OsJ_09367 – cysteine--tRNA ligase, Oryza sativa

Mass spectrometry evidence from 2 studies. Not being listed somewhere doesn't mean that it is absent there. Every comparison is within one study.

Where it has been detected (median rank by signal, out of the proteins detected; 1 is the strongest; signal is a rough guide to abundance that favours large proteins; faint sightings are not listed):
* seed	rank 520 of 6000 (1 study)
* leaf	rank 1300 of 7700 (2 studies, 990 to 1500)

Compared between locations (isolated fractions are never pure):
* Oryza sativa; seed vs leaf: 2.6-fold higher (n=3)